**rrp42 – Exosome complex component Rrp42 in Pyrococcus furiosus**

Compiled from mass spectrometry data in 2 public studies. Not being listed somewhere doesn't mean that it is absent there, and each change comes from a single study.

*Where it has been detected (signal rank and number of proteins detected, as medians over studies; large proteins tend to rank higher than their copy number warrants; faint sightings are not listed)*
• cultured cells — rank 240 of 780 (2 studies, 210 to 270)

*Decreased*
• severe heat shock (1 h) vs control [Pyrococcus furiosus DSM 3638 cells]: 1.9-fold (n=2)
• severe heat shock (2 h) vs control [Pyrococcus furiosus DSM 3638 cells]: 2-fold (n=2)
• severe heat shock (3 h) vs control [Pyrococcus furiosus DSM 3638 cells]: 2.2-fold (n=2)